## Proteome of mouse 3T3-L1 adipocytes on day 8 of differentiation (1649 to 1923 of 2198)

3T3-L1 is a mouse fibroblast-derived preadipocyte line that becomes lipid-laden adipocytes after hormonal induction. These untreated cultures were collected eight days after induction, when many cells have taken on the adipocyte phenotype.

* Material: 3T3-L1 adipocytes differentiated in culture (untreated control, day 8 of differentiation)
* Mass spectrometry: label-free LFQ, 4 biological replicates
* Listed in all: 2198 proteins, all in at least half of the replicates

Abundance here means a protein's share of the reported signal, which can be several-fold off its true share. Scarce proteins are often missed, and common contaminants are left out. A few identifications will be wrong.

* Clptm1, Putative lipid scramblase CLPTM1 [66 ppm]
* Reep6, Receptor expression-enhancing protein 6 [66 ppm]
* Ttyh3, Protein tweety homolog 3 [66 ppm]
* Postn, Periostin [65 ppm]
* Src/Yes1/Fyn/…, Proto-oncogene tyrosine-protein kinase Src [65 ppm]
* Arl1, ADP-ribosylation factor-like protein 1 [65 ppm]
* Mthfd2, Bifunctional methylenetetrahydrofolate dehydrogenase/cyclohydrolase, mitochondrial [65 ppm]
* Amacr, Alpha-methylacyl-CoA racemase [65 ppm]
* Eif5b, Eukaryotic translation initiation factor 5B [65 ppm]
* Ddx19a, ATP-dependent RNA helicase DDX19A [65 ppm]
* Sar1b, Small COPII coat GTPase SAR1B [65 ppm]
* Upf1, Regulator of nonsense transcripts 1 [64 ppm]
* Dlg1, Disks large homolog 1 [64 ppm]
* Tomm20, Mitochondrial import receptor subunit TOM20 homolog [64 ppm]
* Dek, Protein DEK [64 ppm]
* Pcmt1, Protein-L-isoaspartate(D-aspartate) O-methyltransferase [64 ppm]
* Napg, Gamma-soluble NSF attachment protein [64 ppm]
* Dctn3, Dynactin subunit 3 [64 ppm]
* Stub1, E3 ubiquitin-protein ligase CHIP [64 ppm]
* Txnrd1, Thioredoxin reductase 1, cytoplasmic [64 ppm]
* Nolc1, Nucleolar and coiled-body phosphoprotein 1 [64 ppm]
* Nfia/Nfix, Nuclear factor 1 A-type [64 ppm]
* Mov10, Putative helicase MOV-10 [63 ppm]
* Pgp, Glycerol-3-phosphate phosphatase [63 ppm]
* Hnrnpdl, Heterogeneous nuclear ribonucleoprotein D-like [63 ppm]
* Ubr4, E3 ubiquitin-protein ligase UBR4 [63 ppm]
* Rai14, Ankycorbin [63 ppm]
* Fuca1, Tissue alpha-L-fucosidase [63 ppm]
* Gtf2i, General transcription factor II-I [63 ppm]
* Gltp, Glycolipid transfer protein [63 ppm]
* Asl, Argininosuccinate lyase [62 ppm]
* Pfdn1, Prefoldin subunit 1 [62 ppm]
* Cyfip1/Cyfip2, Cytoplasmic FMR1-interacting protein 1 [62 ppm]
* Lzic, Protein LZIC [62 ppm]
* Thrap3, Thyroid hormone receptor-associated protein 3 [62 ppm]
* Uck1, Uridine-cytidine kinase 1 [61 ppm]
* Plxnb2, Plexin-B2 [61 ppm]
* Hgsnat, Heparan-alpha-glucosaminide N-acetyltransferase [61 ppm]
* Mroh1, Maestro heat-like repeat-containing protein family member 1 [61 ppm]
* Sdf2l1, Stromal cell-derived factor 2-like protein 1 [61 ppm]
* Kpna3, Importin subunit alpha-4 [60 ppm]
* Dnajc13, DnaJ heat shock protein family (Hsp40) member C13 [60 ppm]
* Sun2, SUN domain-containing protein 2 [60 ppm]
* Snrpb2, U2 small nuclear ribonucleoprotein B'' [60 ppm]
* Gcn1, Stalled ribosome sensor GCN1 [60 ppm]
* Carhsp1, Calcium-regulated heat stable protein 1 [60 ppm]
* Mcm3, DNA replication licensing factor MCM3 [60 ppm]
* Lamtor5, Ragulator complex protein LAMTOR5 [60 ppm]
* Acbd3, Golgi resident protein GCP60 [60 ppm]
* S100a1, Protein S100-A1 [59 ppm]
* Hdgfl2, Hepatoma-derived growth factor-related protein 2 [59 ppm]
* Cdc42bpb, Serine/threonine-protein kinase MRCK beta [59 ppm]
* Arl3, ADP-ribosylation factor-like protein 3 [59 ppm]
* Hnrnpul1, Heterogeneous nuclear ribonucleoprotein U-like protein 1 [59 ppm]
* Vbp1, Prefoldin subunit 3 [59 ppm]
* Edc4, Enhancer of mRNA-decapping protein 4 [59 ppm]
* Fam98b, Protein FAM98B [59 ppm]
* Snrpb/Snrpn, Small nuclear ribonucleoprotein-associated protein B [59 ppm]
* Ndufs5, NADH dehydrogenase [ubiquinone] iron-sulfur protein 5 [59 ppm]
* H2-K1, H-2 class I histocompatibility antigen, K-B alpha chain [58 ppm]
* Spag9, C-Jun-amino-terminal kinase-interacting protein 4 [58 ppm]
* Tcof1, Treacle protein [58 ppm]
* Akr1c14, 3-alpha-hydroxysteroid dehydrogenase type 1 [58 ppm]
* Naa15, N-alpha-acetyltransferase 15, NatA auxiliary subunit [57 ppm]
* Uba5, Ubiquitin-like modifier-activating enzyme 5 [57 ppm]
* Plaa, Phospholipase A-2-activating protein [57 ppm]
* Irgm1, Immunity-related GTPase family M protein 1 [57 ppm]
* Q8VE95, UPF0598 protein C8orf82 homolog [57 ppm]
* Mrps35, Small ribosomal subunit protein mS35 [57 ppm]
* Dnajc11, DnaJ homolog subfamily C member 11 [57 ppm]
* Iah1, Isoamyl acetate-hydrolyzing esterase 1 homolog [57 ppm]
* Crkl, Crk-like protein [57 ppm]
* Snapin, SNARE-associated protein Snapin [57 ppm]
* Lss, Lanosterol synthase [56 ppm]
* Ppa2, Inorganic pyrophosphatase 2, mitochondrial [56 ppm]
* Naa50, N-alpha-acetyltransferase 50 [56 ppm]
* Ufd1, Ubiquitin recognition factor in ER-associated degradation protein 1 [56 ppm]
* Mrps9, Small ribosomal subunit protein uS9m [56 ppm]
* Dap3, Small ribosomal subunit protein mS29 [56 ppm]
* Cd9, CD9 antigen [56 ppm]
* Zfr, Zinc finger RNA-binding protein [56 ppm]
* Atp13a1, Endoplasmic reticulum transmembrane helix translocase [56 ppm]
* Pcnp, PEST proteolytic signal-containing nuclear protein [55 ppm]
* Cask, Peripheral plasma membrane protein CASK [55 ppm]
* Phf5a, PHD finger-like domain-containing protein 5A [55 ppm]
* Chd4, Chromodomain-helicase-DNA-binding protein 4 [55 ppm]
* Ano10, Anoctamin-10 [55 ppm]
* Igbp1, Immunoglobulin-binding protein 1 [55 ppm]
* Sec63, Translocation protein SEC63 homolog [55 ppm]
* Tmed3, Transmembrane emp24 domain-containing protein 3 [54 ppm]
* Vac14, Protein VAC14 homolog [54 ppm]
* Ubtf, Nucleolar transcription factor 1 [54 ppm]
* Snrnp40, U5 small nuclear ribonucleoprotein 40 kDa protein [54 ppm]
* Prpf40a, Pre-mRNA-processing factor 40 homolog A [53 ppm]
* Plcd1, 1-phosphatidylinositol 4,5-bisphosphate phosphodiesterase delta-1 [53 ppm]
* Rab8a, Ras-related protein Rab-8A [53 ppm]
* Coq3, Ubiquinone biosynthesis O-methyltransferase, mitochondrial [53 ppm]
* Ermp1, Endoplasmic reticulum metallopeptidase 1 [53 ppm]
* Elp1, Elongator complex protein 1 [53 ppm]
* Fhl3, Four and a half LIM domains protein 3 [53 ppm]
* Fhl1, Four and a half LIM domains protein 1 [52 ppm]
* Sdcbp, Syntenin-1 [52 ppm]
* Gsk3b, Glycogen synthase kinase-3 beta [52 ppm]
* Gfer, FAD-linked sulfhydryl oxidase ALR [52 ppm]
* Top2b, DNA topoisomerase 2-beta [52 ppm]
* Nup155, Nuclear pore complex protein Nup155 [52 ppm]
* Mrpl46, Large ribosomal subunit protein mL46 [52 ppm]
* Lama3, Laminin subunit alpha-3 [52 ppm]
* Kpna6/Kpna1, Importin subunit alpha-7 [52 ppm]
* Qars1, Glutamine--tRNA ligase [52 ppm]
* Rnf13, E3 ubiquitin-protein ligase RNF13 [52 ppm]
* Mrpl39, Large ribosomal subunit protein mL39 [52 ppm]
* Tnpo2, Transportin-2 [51 ppm]
* Cpne3, Copine-3 [51 ppm]
* Lamc1, Laminin subunit gamma-1 [51 ppm]
* Pdgfrb, Platelet-derived growth factor receptor beta [51 ppm]
* Praf2, PRA1 family protein 2 [51 ppm]
* Mmp14, Matrix metalloproteinase-14 [51 ppm]
* Smc3, Structural maintenance of chromosomes protein 3 [51 ppm]
* Gale, UDP-glucose 4-epimerase [51 ppm]
* Nr3c1, Glucocorticoid receptor [51 ppm]
* Acp2, Lysosomal acid phosphatase [51 ppm]
* Hdhd2, Haloacid dehalogenase-like hydrolase domain-containing protein 2 [51 ppm]
* Hs1bp3, HCLS1-binding protein 3 [51 ppm]
* Emc8, ER membrane protein complex subunit 8 [50 ppm]
* Rhot1, Mitochondrial Rho GTPase 1 [50 ppm]
* Smad2/Smad9, Mothers against decapentaplegic homolog 2 [50 ppm]
* Myo1b, Unconventional myosin-Ib [50 ppm]
* Usp7, Ubiquitin carboxyl-terminal hydrolase 7 [50 ppm]
* Cdkn2c, Cyclin-dependent kinase 4 inhibitor C [50 ppm]
* Wdr45, WD repeat domain phosphoinositide-interacting protein 4 [50 ppm]
* Cnot1, CCR4-NOT transcription complex subunit 1 [50 ppm]
* Jak1, Tyrosine-protein kinase JAK1 [50 ppm]
* Srp68, Signal recognition particle subunit SRP68 [50 ppm]
* Selenof, Selenoprotein F [50 ppm]
* Rab21, Ras-related protein Rab-21 [49 ppm]
* Bpnt1, 3'(2'),5'-bisphosphate nucleotidase 1 [49 ppm]
* Cherp, Calcium homeostasis endoplasmic reticulum protein [49 ppm]
* Bst2, Bone marrow stromal antigen 2 [49 ppm]
* Ptk7, Inactive tyrosine-protein kinase 7 [49 ppm]
* Slc27a1, Long-chain fatty acid transport protein 1 [49 ppm]
* Tbc1d9b, TBC1 domain family member 9B [49 ppm]
* Eif2ak2, Interferon-induced, double-stranded RNA-activated protein kinase [49 ppm]
* Rexo2, Oligoribonuclease, mitochondrial [48 ppm]
* Ubxn1, UBX domain-containing protein 1 [48 ppm]
* Prkaa1, 5'-AMP-activated protein kinase catalytic subunit alpha-1 [48 ppm]
* Fundc2, FUN14 domain-containing protein 2 [48 ppm]
* Pgk2, Phosphoglycerate kinase 2 [48 ppm]
* Rbm17, Splicing factor 45 [48 ppm]
* Nup62, Nuclear pore glycoprotein p62 [48 ppm]
* Dtymk, Thymidylate kinase [47 ppm]
* Uap1, UDP-N-acetylhexosamine pyrophosphorylase [47 ppm]
* Tmed2, Transmembrane emp24 domain-containing protein 2 [46 ppm]
* Ppp1r3d, Protein phosphatase 1 regulatory subunit [46 ppm]
* Acy1, Aminoacylase-1 [46 ppm]
* Ilvbl, 2-hydroxyacyl-CoA lyase 2 [46 ppm]
* Stk39, STE20/SPS1-related proline-alanine-rich protein kinase [46 ppm]
* Snx4, Sorting nexin-4 [46 ppm]
* Sdhd, Succinate dehydrogenase [ubiquinone] cytochrome b small subunit, mitochondrial [46 ppm]
* Tbrg4, FAST kinase domain-containing protein 4 [46 ppm]
* Thbd, Thrombomodulin [46 ppm]
* Psme3, Proteasome activator complex subunit 3 [46 ppm]
* Inpp1, Inositol polyphosphate 1-phosphatase [46 ppm]
* Pex3, Peroxisomal biogenesis factor 3 [45 ppm]
* Nup107, Nuclear pore complex protein Nup107 [45 ppm]
* Arl2, ADP-ribosylation factor-like protein 2 [45 ppm]
* Gpc1, Glypican-1 [45 ppm]
* Trip10, Cdc42-interacting protein 4 [45 ppm]
* Golga2, Golgin subfamily A member 2 [45 ppm]
* Ddx39a, ATP-dependent RNA helicase DDX39A [45 ppm]
* Golgb1, Golgin B1 [45 ppm]
* Lrrc58, Leucine-rich repeat-containing protein 58 [44 ppm]
* Cab39, Calcium-binding protein 39 [44 ppm]
* Ssrp1, FACT complex subunit SSRP1 [44 ppm]
* Pfas, Phosphoribosylformylglycinamidine synthase [44 ppm]
* Acaa1b, 3-ketoacyl-CoA thiolase B, peroxisomal [44 ppm]
* Gbp6/Gbp4, Guanylate-binding protein 6 [44 ppm]
* Strn, Striatin [43 ppm]
* Ipo4, Importin-4 [43 ppm]
* Galk2, N-acetylgalactosamine kinase [43 ppm]
* Golph3, Golgi phosphoprotein 3 [43 ppm]
* Baiap2, BAR/IMD domain-containing adapter protein 2 [43 ppm]
* Bin1, Myc box-dependent-interacting protein 1 [42 ppm]
* Sh3bp1, SH3 domain-binding protein 1 [42 ppm]
* Cul4b, Cullin-4B [42 ppm]
* C1qtnf5, Complement C1q tumor necrosis factor-related protein 5 [42 ppm]
* Camk2g/Camk2b, Calcium/calmodulin-dependent protein kinase type II subunit gamma [42 ppm]
* Mrto4, mRNA turnover protein 4 homolog [42 ppm]
* Eps15l1, Epidermal growth factor receptor substrate 15-like 1 [42 ppm]
* Erlec1, Endoplasmic reticulum lectin 1 [42 ppm]
* Hdhd3, Haloacid dehalogenase-like hydrolase domain-containing protein 3 [41 ppm]
* Golt1b, Vesicle transport protein GOT1B [41 ppm]
* Taf15, TAF15 RNA polymerase II, TATA box binding protein (TBP)-associated factor [41 ppm]
* Svil, Supervillin [41 ppm]
* Clpb, Mitochondrial disaggregase [41 ppm]
* Nucb2, Nucleobindin-2 [41 ppm]
* Ktn1, Kinectin [41 ppm]
* Cdc5l, Cell division cycle 5-like protein [41 ppm]
* Ppfibp1, Liprin-beta-1 [41 ppm]
* Pdk1, [Pyruvate dehydrogenase (acetyl-transferring)] kinase isozyme 1, mitochondrial [41 ppm]
* Acbd5, Acyl-CoA-binding domain-containing protein 5 [41 ppm]
* Srp54, Signal recognition particle subunit SRP54 [40 ppm]
* Ranbp2, E3 SUMO-protein ligase RanBP2 [40 ppm]
* Pafah1b2, Platelet-activating factor acetylhydrolase IB subunit alpha2 [40 ppm]
* Pin4, Peptidyl-prolyl cis-trans isomerase NIMA-interacting 4 [40 ppm]
* U2af1/U2af1l4, Splicing factor U2AF 35 kDa subunit [40 ppm]
* Nt5c2, Cytosolic purine 5'-nucleotidase [40 ppm]
* Lipa, Lysosomal acid lipase/cholesteryl ester hydrolase [40 ppm]
* Hspa2, Heat shock-related 70 kDa protein 2 [40 ppm]
* Ago2, Protein argonaute-2 [40 ppm]
* Prkar2a, cAMP-dependent protein kinase type II-alpha regulatory subunit [40 ppm]
* Sel1l, Protein sel-1 homolog 1 [39 ppm]
* Map1s, Microtubule-associated protein 1S [39 ppm]
* Sqstm1, Sequestosome-1 [39 ppm]
* Uba3, NEDD8-activating enzyme E1 catalytic subunit [39 ppm]
* Fxr2, RNA-binding protein FXR2 [39 ppm]
* Rmdn3, Regulator of microtubule dynamics protein 3 [39 ppm]
* Bri3bp, BRI3-binding protein [39 ppm]
* Gtpbp4, GTP-binding protein 4 [39 ppm]
* Abcf3, ATP-binding cassette sub-family F member 3 [39 ppm]
* Mrps31, Small ribosomal subunit protein mS31 [39 ppm]
* Drg1, Developmentally-regulated GTP-binding protein 1 [39 ppm]
* Yars2/Gatb, Tyrosine--tRNA ligase, mitochondrial [39 ppm]
* Flii, Protein flightless-1 homolog [39 ppm]
* Bet1, BET1 homolog [39 ppm]
* Map1lc3b/Map1lc3a, Microtubule-associated protein 1 light chain 3 beta [39 ppm]
* Skic8, Superkiller complex protein 8 [39 ppm]
* Ap1g1, AP-1 complex subunit gamma-1 [39 ppm]
* Mrpl15, Large ribosomal subunit protein uL15m [39 ppm]
* Scarb1, Scavenger receptor class B member 1 [39 ppm]
* Map2k4, Dual specificity mitogen-activated protein kinase kinase 4 [39 ppm]
* Arfgap3, ADP-ribosylation factor GTPase-activating protein 3 [38 ppm]
* Smarcc2, SWI/SNF complex subunit SMARCC2 [38 ppm]
* Fdxr, NADPH:adrenodoxin oxidoreductase, mitochondrial [38 ppm]
* Ccdc22, Coiled-coil domain-containing protein 22 [38 ppm]
* Tmx2, Thioredoxin-related transmembrane protein 2 [38 ppm]
* Gfm1, Elongation factor G, mitochondrial [38 ppm]
* Ccdc50, Coiled-coil domain-containing protein 50 [38 ppm]
* Prpf6, Pre-mRNA-processing factor 6 [38 ppm]
* Urod, Uroporphyrinogen decarboxylase [38 ppm]
* Kank2, KN motif and ankyrin repeat domain-containing protein 2 [37 ppm]
* Mcm6, DNA replication licensing factor MCM6 [37 ppm]
* Tango2, Transport and Golgi organization 2 homolog [37 ppm]
* Gas6, Growth arrest-specific protein 6 [37 ppm]
* Cdkn1b, Cyclin-dependent kinase inhibitor 1B [37 ppm]
* Mob4, MOB-like protein phocein [37 ppm]
* Palm, Paralemmin-1 [37 ppm]
* Mmp2, 72 kDa type IV collagenase [37 ppm]
* Zmpste24, CAAX prenyl protease 1 homolog [37 ppm]
* Dhfr, Dihydrofolate reductase [37 ppm]
* Ddx42, ATP-dependent RNA helicase DDX42 [37 ppm]
* Tpm2, Tropomyosin beta chain [36 ppm]
* Sec23b, Protein transport protein Sec23B [36 ppm]
* Npepl1, Probable aminopeptidase NPEPL1 [36 ppm]
* Son, Protein SON [36 ppm]
* Pdlim2, PDZ and LIM domain protein 2 [36 ppm]
* Rnf213, E3 ubiquitin-protein ligase RNF213 [36 ppm]
* Commd9, COMM domain-containing protein 9 [36 ppm]
* Sod3, Extracellular superoxide dismutase [Cu-Zn] [36 ppm]
* Stx8, Syntaxin-8 [36 ppm]
* Sccpdh, Saccharopine dehydrogenase-like oxidoreductase [35 ppm]
* Atxn2, Ataxin-2 [35 ppm]
* Poldip3, Polymerase delta-interacting protein 3 [35 ppm]
* Pgm2, Phosphopentomutase [35 ppm]
* Abi1, Abl interactor 1 [35 ppm]
* Tnpo3, Transportin-3 [35 ppm]
* Mlf2, Myeloid leukemia factor 2 [35 ppm]
* Tapbp, Tapasin [35 ppm]
* Epn1, Epsin-1 [35 ppm]
* Fam98a, Protein FAM98A [35 ppm]
* Wasl, Actin nucleation-promoting factor WASL [35 ppm]
* Ogdhl, 2-oxoglutarate dehydrogenase-like, mitochondrial [35 ppm]
* Atxn2l, Ataxin-2-like protein [35 ppm]
* Sf3b5, Splicing factor 3B subunit 5 [35 ppm]
* Osbp/Osbp2, Oxysterol-binding protein 1 [35 ppm]